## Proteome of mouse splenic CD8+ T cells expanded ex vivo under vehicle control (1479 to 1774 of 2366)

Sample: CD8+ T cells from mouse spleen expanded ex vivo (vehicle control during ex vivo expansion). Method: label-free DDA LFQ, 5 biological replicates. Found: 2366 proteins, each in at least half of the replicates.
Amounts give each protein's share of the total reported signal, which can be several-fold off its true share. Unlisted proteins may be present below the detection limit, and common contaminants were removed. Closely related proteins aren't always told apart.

Protein FRG1 (Frg1): 33 ppm; Serine/threonine-protein phosphatase 4 catalytic subunit (Ppp4c): 33 ppm; ADP-ribosylation factor-like protein 1 (Arl1): 33 ppm; RNA helicase aquarius (Aqr): 33 ppm; Polycomb protein EED (Eed): 33 ppm; RNA-binding protein 38 (Rbm38/Rbm24): 33 ppm, seen in 4 of 5; Elongation factor Ts, mitochondrial (Tsfm): 33 ppm; Ubiquitin-conjugating enzyme E2 Z (Ube2z): 33 ppm; General transcription factor II-I (Gtf2i): 33 ppm; Mitochondrial 2-oxoglutarate/malate carrier protein (Slc25a11): 33 ppm.
Ribose-phosphate pyrophosphokinase 2 (Prps2): 32 ppm; ATPase GET3 (Get3): 32 ppm; Rab GDP dissociation inhibitor alpha (Gdi1): 32 ppm; Protein MIX23 (Mix23): 32 ppm; Protein CutA (Cuta): 32 ppm; Serine/threonine-protein kinase VRK1 (Vrk1): 32 ppm; DNA repair protein RAD50 (Rad50): 32 ppm; Reticulocalbin-2 (Rcn2): 32 ppm, seen in 4 of 5; Phosphatidylinositol 3-kinase regulatory subunit alpha (Pik3r1): 32 ppm; X-ray repair cross-complementing protein 5 (Xrcc5): 32 ppm.
Huntingtin-interacting protein K (Hypk): 32 ppm; Dynein light chain roadblock-type 1 (Dynlrb1): 32 ppm, seen in 4 of 5; Transcriptional repressor p66-beta (Gatad2b): 32 ppm; Enoyl-CoA delta isomerase 1, mitochondrial (Eci1): 32 ppm, seen in 4 of 5; Pre-mRNA-splicing factor SPF27 (Bcas2): 32 ppm; Protein kinase C theta type (Prkcq): 32 ppm; Tumor necrosis factor receptor type 1-associated DEATH domain protein (Tradd): 32 ppm; Proline-, glutamic acid- and leucine-rich protein 1 (Pelp1): 32 ppm; tRNA (uracil-5-)-methyltransferase homolog A (Trmt2a): 32 ppm; Heterochromatin protein 1-binding protein 3 (Hp1bp3): 32 ppm.
Unconventional myosin-Va (Myo5a): 32 ppm; Acyl-coenzyme A thioesterase 9, mitochondrial (Acot9/Acot10): 32 ppm; Ubiquitin carboxyl-terminal hydrolase 10 (Usp10): 32 ppm; 45 kDa calcium-binding protein (Sdf4): 32 ppm, seen in 4 of 5; Protein PML (Pml): 32 ppm; Splicing factor 3A subunit 2 (Sf3a2): 32 ppm; Bromodomain-containing protein 4 (Brd4): 32 ppm; Exosome complex component RRP46 (Exosc5): 32 ppm, seen in 4 of 5; Protein AATF (Aatf): 32 ppm; Ribonuclease T2-B (Rnaset2b/Rnaset2a): 31 ppm.
AP-1 complex subunit mu-1 (Ap1m1): 31 ppm; A-kinase anchor protein 8 (Akap8): 31 ppm; Ubiquitin-protein ligase E3A (Ube3a): 31 ppm; Protein ERGIC-53 (Lman1): 31 ppm, seen in 4 of 5; Importin subunit alpha-5 (Kpna1): 31 ppm; ATP synthase F(1) complex subunit epsilon, mitochondrial (Atp5f1e): 31 ppm, seen in 3 of 5; Small ribosomal subunit protein eS10 (Rps10): 31 ppm; Ras suppressor protein 1 (Rsu1): 31 ppm; Coronin-2A (Coro2a): 31 ppm; Medium-chain acyl-CoA ligase ACSF2, mitochondrial (Acsf2): 31 ppm.
Protein PRRC1 (Prrc1): 31 ppm; Serine/threonine-protein kinase N1 (Pkn1): 31 ppm; DNA polymerase alpha subunit B (Pola2): 31 ppm; Ubiquitin-associated protein 2 (Ubap2): 31 ppm; RNA polymerase II subunit A C-terminal domain phosphatase (Ctdp1): 31 ppm; Aldo-keto reductase family 1 member C13 (Akr1c13): 31 ppm; PC4 and SFRS1-interacting protein (Psip1): 30 ppm; Cleavage and polyadenylation specificity factor subunit 1 (Cpsf1): 30 ppm; WD repeat-containing protein 3 (Wdr3): 30 ppm; Ubiquitin-like protein ISG15 (Isg15): 30 ppm.
Pre-mRNA 3'-end-processing factor FIP1 (Fip1l1): 30 ppm; Actin cross-linking family 7 (Macf1): 30 ppm; Proteasome assembly chaperone 4 (Psmg4): 30 ppm; Xanthine dehydrogenase/oxidase (Xdh): 30 ppm; Isoaspartyl peptidase/L-asparaginase (Asrgl1): 30 ppm; Phostensin (Ppp1r18): 30 ppm; SEC24 homolog B, COPII coat complex component (Sec24b): 30 ppm; Arfaptin-1 (Arfip1): 30 ppm; Microtubule-associated protein 1S (Map1s): 30 ppm, seen in 4 of 5; T-cell surface glycoprotein CD3 epsilon chain (Cd3e): 30 ppm.
NADH dehydrogenase [ubiquinone] iron-sulfur protein 2, mitochondrial (Ndufs2): 30 ppm; NEDD8 ultimate buster 1 (Nub1): 30 ppm; Methanethiol oxidase (Selenbp1/Selenbp2): 30 ppm, seen in 4 of 5; MOB kinase activator 1A (Mob1a/Mob1b): 29 ppm, seen in 4 of 5; Protein CTLA-2-alpha (Ctla2a): 29 ppm; Zinc phosphodiesterase ELAC protein 2 (Elac2): 29 ppm; Protein farnesyltransferase/geranylgeranyltransferase type-1 subunit alpha (Fnta): 29 ppm; Branched-chain-amino-acid aminotransferase, cytosolic (Bcat1): 29 ppm; Protein-L-isoaspartate(D-aspartate) O-methyltransferase (Pcmt1): 29 ppm; Copine-3 (Cpne3): 29 ppm.
H/ACA ribonucleoprotein complex subunit 3 (Nop10): 29 ppm; Elongator complex protein 2 (Elp2): 29 ppm; Vacuolar protein sorting-associated protein VTA1 homolog (Vta1): 29 ppm, seen in 4 of 5; Sepiapterin reductase (Spr): 29 ppm; Component of Sp100-rs (Csprs): 29 ppm; Choline transporter-like protein 2 (Slc44a2): 29 ppm; Friend leukemia integration 1 transcription factor (Fli1): 29 ppm; Rabankyrin-5 (Ankfy1): 29 ppm; Integrin-linked kinase-associated serine/threonine phosphatase 2C (Ilkap): 29 ppm; BRCA2 and CDKN1A-interacting protein (Bccip): 29 ppm.
Structural maintenance of chromosomes protein 4 (Smc4): 29 ppm; Glycolipid transfer protein (Gltp): 29 ppm; Mitochondrial-processing peptidase subunit beta (Pmpcb): 29 ppm; Stromal membrane-associated protein 2 (Smap2): 29 ppm; Gem-associated protein 5 (Gemin5): 29 ppm; Zinc finger CCCH domain-containing protein 18 (Zc3h18): 28 ppm; Elongation factor G, mitochondrial (Gfm1): 28 ppm; Xaa-Pro dipeptidase (Pepd): 28 ppm; Nucleolar complex protein 4 homolog (Noc4l): 28 ppm; Pleiotropic regulator 1 (Plrg1): 28 ppm.
Thymidylate kinase (Dtymk): 28 ppm; Histone acetyltransferase type B catalytic subunit (Hat1): 28 ppm; Monocarboxylate transporter 1 (Slc16a1): 28 ppm; Neuroplastin (Nptn): 28 ppm; Coiled-coil domain-containing protein 12 (Ccdc12): 28 ppm; Peroxisomal carnitine O-octanoyltransferase (Crot): 28 ppm; Tyrosine-protein kinase JAK3 (Jak3): 28 ppm; NAD-dependent protein deacetylase sirtuin-2 (Sirt2): 28 ppm, seen in 4 of 5; Ubiquitin-fold modifier-conjugating enzyme 1 (Ufc1): 28 ppm; Alkyldihydroxyacetonephosphate synthase, peroxisomal (Agps): 28 ppm.
T-cell surface antigen CD2 (Cd2): 28 ppm; Phosphopentomutase (Pgm2): 28 ppm; DnaJ homolog subfamily C member 2 (Dnajc2): 28 ppm; DNA primase large subunit (Prim2): 28 ppm; Medium-chain specific acyl-CoA dehydrogenase, mitochondrial (Acadm): 28 ppm; Mitochondrial import inner membrane translocase subunit TIM44 (Timm44): 28 ppm; NADH dehydrogenase [ubiquinone] 1 subunit C2 (Ndufc2): 28 ppm; Amyloid beta A4 precursor protein-binding family B member 1-interacting protein (Apbb1ip): 28 ppm; Apoptosis-inducing factor 1, mitochondrial (Aifm1): 28 ppm; ADP-ribosylation factor-like protein 8B (Arl8b): 27 ppm.
Importin subunit alpha-3 (Kpna4): 27 ppm; H-2 class I histocompatibility antigen, Q7 alpha chain (H2-Q7/H2-Q9): 27 ppm; Protein C10 (Grcc10): 27 ppm; THO complex subunit 1 (Thoc1): 27 ppm; Casein kinase II subunit alpha' (Csnk2a2): 27 ppm; Beta-arrestin-1 (Arrb1): 27 ppm; E3 ubiquitin-protein ligase RNF114 (Rnf114): 27 ppm; WD repeat-containing protein 5 (Wdr5): 27 ppm; Protein Niban 1 (Niban1): 27 ppm; SRA stem-loop-interacting RNA-binding protein, mitochondrial (Slirp): 27 ppm.
Docking protein 2 (Dok2): 27 ppm; Vacuolar protein sorting-associated protein 26B (Vps26b): 27 ppm; Nicastrin (Ncstn): 27 ppm; Ribulose-phosphate 3-epimerase (Rpe): 27 ppm; ATPase inhibitor, mitochondrial (Atp5if1): 27 ppm, seen in 3 of 5; Transcription elongation factor SPT4-B (Supt4h1b/Supt4h1a): 27 ppm; Ribosomal protein S6 kinase alpha-1 (Rps6ka1): 27 ppm; ATP-binding cassette sub-family F member 2 (Abcf2): 27 ppm; Deoxyhypusine hydroxylase (Dohh): 27 ppm; Mitochondrial fission 1 protein (Fis1): 27 ppm.
Nuclear valosin-containing protein-like (Nvl): 26 ppm; Calcium/calmodulin-dependent protein kinase type IV (Camk4): 26 ppm; Presequence protease, mitochondrial (Pitrm1): 26 ppm; Probable aminopeptidase NPEPL1 (Npepl1): 26 ppm; Cytoplasmic dynein 1 intermediate chain 2 (Dync1i2): 26 ppm; ATPase family AAA domain-containing protein 3A (Atad3a): 26 ppm; Protein LZIC (Lzic): 26 ppm, seen in 4 of 5; Heterogeneous nuclear ribonucleoprotein H3 (Hnrnph3): 26 ppm, seen in 4 of 5; Pre-mRNA-splicing factor SYF1 (Xab2): 26 ppm; Neutral amino acid transporter B(0) (Slc1a5): 26 ppm.
dCTP pyrophosphatase 1 (Dctpp1): 26 ppm, seen in 4 of 5; SWI/SNF-related matrix-associated actin-dependent regulator of chromatin subfamily A member 5 (Smarca5): 26 ppm; Protein-tyrosine kinase 2-beta (Ptk2b): 26 ppm; Histone-arginine methyltransferase CARM1 (Carm1): 26 ppm, seen in 4 of 5; Major vault protein (Mvp): 26 ppm; Peroxisomal N(1)-acetyl-spermine/spermidine oxidase (Paox): 26 ppm; Mannose-1-phosphate guanylyltransferase regulatory subunit alpha (Gmppa): 26 ppm; Cathepsin B (Ctsb): 26 ppm; NEDD8-activating enzyme E1 regulatory subunit (Nae1): 26 ppm; V-type proton ATPase subunit E 1 (Atp6v1e1): 26 ppm, seen in 3 of 5.
NIF3-like protein 1 (Nif3l1): 26 ppm; Transmembrane emp24 domain-containing protein 2 (Tmed2): 26 ppm; Translation initiation factor eIF2B subunit epsilon (Eif2b5): 26 ppm, seen in 4 of 5; Diacylglycerol kinase alpha (Dgka): 26 ppm; Histone deacetylase 2 (Hdac2): 26 ppm; Translation initiation factor eIF2 assembly protein (Cdc123): 26 ppm; Ragulator complex protein LAMTOR3 (Lamtor3): 26 ppm, seen in 3 of 5; [Pyruvate dehydrogenase (acetyl-transferring)] kinase isozyme 1, mitochondrial (Pdk1): 25 ppm, seen in 4 of 5; Tubulin gamma-1 chain (Tubg1/Tubg2): 25 ppm; SHC SH2 domain-binding protein 1 (Shcbp1): 25 ppm.
Serine/threonine-protein phosphatase PGAM5, mitochondrial (Pgam5): 25 ppm; Alpha-2-macroglobulin receptor-associated protein (Lrpap1): 25 ppm; Protein DDI1 homolog 2 (Ddi2): 25 ppm, seen in 4 of 5; Sequestosome-1 (Sqstm1): 25 ppm; Argininosuccinate lyase (Asl): 25 ppm; Latexin (Lxn): 25 ppm, seen in 4 of 5; Haloacid dehalogenase-like hydrolase domain-containing protein 2 (Hdhd2): 25 ppm; Alpha-mannosidase 2C1 (Man2c1): 25 ppm; Enhancer of mRNA-decapping protein 3 (Edc3): 25 ppm; Beta-galactosidase (Glb1): 25 ppm.
Gamma-aminobutyric acid receptor-associated protein-like 2 (Gabarapl2): 25 ppm; Notchless protein homolog 1 (Nle1): 25 ppm; SWI/SNF-related matrix-associated actin-dependent regulator of chromatin subfamily D member 2 (Smarcd2): 25 ppm, seen in 4 of 5; Cathepsin Z (Ctsz): 25 ppm; Superkiller complex protein 3 (Skic3): 25 ppm; Nuclear pore complex protein Nup153 (Nup153): 25 ppm, seen in 4 of 5; Partner of Y14 and mago (Pym1): 25 ppm; ADP-ribosylation factor-like protein 3 (Arl3): 25 ppm, seen in 4 of 5; Bifunctional polynucleotide phosphatase/kinase (Pnkp): 25 ppm; Nucleoporin Nup37 (Nup37): 25 ppm.
Sorting nexin-12 (Snx12): 25 ppm; p21-activated protein kinase-interacting protein 1 (Pak1ip1): 25 ppm; NADH dehydrogenase [ubiquinone] 1 alpha subcomplex subunit 5 (Ndufa5): 25 ppm; Periodic tryptophan protein 2 homolog (Pwp2): 25 ppm; Protein-lysine N-trimethyltransferase SMYD5 (Smyd5): 24 ppm; RAC-beta serine/threonine-protein kinase (Akt2): 24 ppm; Ras-related protein R-Ras2 (Rras2): 24 ppm; Exosome complex component MTR3 (Exosc6): 24 ppm; Protein FAM98B (Fam98b): 24 ppm; Serine/threonine-protein phosphatase 2A 56 kDa regulatory subunit gamma isoform (Ppp2r5c): 24 ppm.
WD repeat-containing protein 82 (Wdr82): 24 ppm, seen in 4 of 5; Interleukin enhancer-binding factor 3 (Ilf3): 24 ppm; S-adenosylhomocysteine hydrolase-like protein 1 (Ahcyl1/Ahcyl2): 24 ppm; Pleckstrin homology domain-containing family A member 2 (Plekha2): 24 ppm; Calcineurin subunit B type 1 (Ppp3r1): 24 ppm, seen in 4 of 5; Periodic tryptophan protein 1 homolog (Pwp1): 24 ppm; Protein ZNRD2 (Znrd2): 24 ppm; Striatin (Strn): 24 ppm; Nuclear receptor-binding protein (Nrbp1): 24 ppm; Probable ATP-dependent RNA helicase DDX23 (Ddx23): 24 ppm, seen in 4 of 5.
Translation initiation factor eIF2B subunit beta (Eif2b2): 24 ppm; Exosome complex component RRP4 (Exosc2): 24 ppm; Active breakpoint cluster region-related protein (Abr): 24 ppm, seen in 3 of 5; Peptidyl-prolyl cis-trans isomerase-like 3 (Ppil3): 24 ppm; Putative E3 ubiquitin-protein ligase UBR7 (Ubr7): 24 ppm; Flavin-containing monooxygenase 5 (Fmo5): 24 ppm; Mitochondrial inner membrane m-AAA protease component AFG3L2 (Afg3l2): 24 ppm; Ferritin heavy chain (Fth1): 24 ppm, seen in 3 of 5; ATP-dependent RNA helicase DHX8 (Dhx8): 24 ppm, seen in 3 of 5; Ubiquitin-like-conjugating enzyme ATG3 (Atg3): 24 ppm, seen in 4 of 5.
Alanyl-tRNA editing protein Aarsd1 (Aarsd1): 24 ppm; Omega-amidase NIT2 (Nit2): 24 ppm; N-acetylgalactosamine-6-sulfatase (Galns): 24 ppm; Pre-mRNA-splicing factor CWC22 homolog (Cwc22): 24 ppm; Mapk-regulated corepressor-interacting protein 1 (Mcrip1): 24 ppm; Cyclin-dependent kinase 2 (Cdk2): 24 ppm; V-type proton ATPase subunit C 1 (Atp6v1c1): 24 ppm; Cathepsin S (Ctss): 23 ppm, seen in 4 of 5; Exosome complex component RRP43 (Exosc8): 23 ppm; Enolase-phosphatase E1 (Enoph1): 23 ppm.
Transmembrane 9 superfamily member 3 (Tm9sf3): 23 ppm; Ubiquitin recognition factor in ER-associated degradation protein 1 (Ufd1): 23 ppm; Cohesin subunit SA-2 (Stag2): 23 ppm; AP2-associated protein kinase 1 (Aak1): 23 ppm; Cation-dependent mannose-6-phosphate receptor (M6pr): 23 ppm; Uroporphyrinogen decarboxylase (Urod): 23 ppm; GTPase NRas (Nras): 23 ppm; Exosome complex component 10 (Exosc10): 23 ppm; c-Myc-binding protein (Mycbp): 23 ppm; Pseudouridylate synthase 7 homolog (Pus7): 23 ppm.
Coiled-coil and C2 domain-containing protein 1B (Cc2d1b): 23 ppm, seen in 3 of 5; Peptidyl-prolyl cis-trans isomerase NIMA-interacting 1 (Pin1): 23 ppm, seen in 4 of 5; Tapasin (Tapbp): 23 ppm; Transcriptional repressor p66 alpha (Gatad2a): 23 ppm; Brain acid soluble protein 1 (Basp1): 23 ppm; Serine/threonine-protein kinase 10 (Stk10): 23 ppm; Protein PRRC2A (Prrc2a): 23 ppm; Actin-binding LIM protein 1 (Ablim1): 23 ppm; RAS protein activator like-3 (Rasal3): 23 ppm; cAMP-regulated phosphoprotein 19 (Arpp19): 23 ppm.
NADH dehydrogenase [ubiquinone] 1 alpha subcomplex subunit 9, mitochondrial (Ndufa9): 23 ppm; CXXC motif containing zinc binding protein (Czib): 22 ppm, seen in 3 of 5; Metaxin-2 (Mtx2): 22 ppm; Protein phosphatase inhibitor 2 (Ppp1r2): 22 ppm, seen in 4 of 5; RNA-binding protein 12 (Rbm12): 22 ppm; N-acetylglucosamine-6-phosphate deacetylase (Amdhd2): 22 ppm; E3 ubiquitin-protein ligase RBX1 (Rbx1): 22 ppm, seen in 4 of 5; RNA 3'-terminal phosphate cyclase (RtcA): 22 ppm; Protein Dr1 (Dr1): 22 ppm; NADH dehydrogenase [ubiquinone] iron-sulfur protein 6, mitochondrial (Ndufs6): 22 ppm.
COP9 signalosome complex subunit 8 (Cops8): 22 ppm; Recombining binding protein suppressor of hairless (Rbpj): 22 ppm; G-protein-signaling modulator 3 (Gpsm3): 22 ppm, seen in 4 of 5; Antiviral innate immune response receptor RIG-I (Rigi): 22 ppm; Cyclic AMP-responsive element-binding protein 1 (Creb1/Crem): 22 ppm; Serine/threonine-protein phosphatase 4 regulatory subunit 3A (Ppp4r3a): 22 ppm; Ubiquitin-conjugating enzyme E2 R1 (Cdc34): 22 ppm, seen in 4 of 5; Homeodomain-only protein (Hopx): 22 ppm; Retinoid-inducible serine carboxypeptidase (Scpep1): 22 ppm; Adapter Sh3bgrl (Sh3bgrl): 22 ppm.
Ribosyldihydronicotinamide dehydrogenase [quinone] (Nqo2): 22 ppm, seen in 4 of 5; Cell division cycle protein 16 homolog (Cdc16): 22 ppm; Nuclear pore complex protein Nup54 (Nup54): 22 ppm; URB2 ribosome biogenesis 2 homolog (S. cerevisiae) (Urb2): 21 ppm; Chromosome transmission fidelity protein 18 homolog (Chtf18): 21 ppm, seen in 4 of 5; Putative RNA-binding protein Luc7-like 1 (Luc7l): 21 ppm; Anaphase-promoting complex subunit 1 (Anapc1): 21 ppm; 3-hydroxyisobutyryl-CoA hydrolase, mitochondrial (Hibch): 21 ppm; Tumor protein D52 (Tpd52): 21 ppm; RNA polymerase-associated protein CTR9 homolog (Ctr9): 21 ppm.
Nuclear protein localization protein 4 homolog (Nploc4): 21 ppm; Spermine synthase (Sms): 21 ppm; Signal-induced proliferation-associated protein 1 (Sipa1): 21 ppm; [Pyruvate dehydrogenase (acetyl-transferring)] kinase isozyme 3, mitochondrial (Pdk3): 21 ppm; Alpha-actinin-1 (Actn1): 21 ppm; SH2 domain-containing protein 1A (Sh2d1a): 21 ppm; tRNA (adenine(58)-N(1))-methyltransferase catalytic subunit TRMT61A (Trmt61a): 21 ppm; PIH1 domain-containing protein 1 (Pih1d1): 21 ppm; Aldehyde dehydrogenase family 16 member A1 (Aldh16a1): 21 ppm; U3 small nucleolar RNA-interacting protein 2 (Rrp9): 21 ppm.
U8 snoRNA-decapping enzyme (Nudt16): 21 ppm; Proteasome assembly chaperone 3 (Psmg3): 21 ppm; T-cell surface glycoprotein CD8 alpha chain (Cd8a): 21 ppm, seen in 4 of 5; MMS19 nucleotide excision repair protein homolog (Mms19): 21 ppm; Interferon-induced transmembrane protein 3 (Ifitm3): 21 ppm, seen in 3 of 5; Interferon-stimulated gene 20 kDa protein (Isg20): 21 ppm, seen in 4 of 5.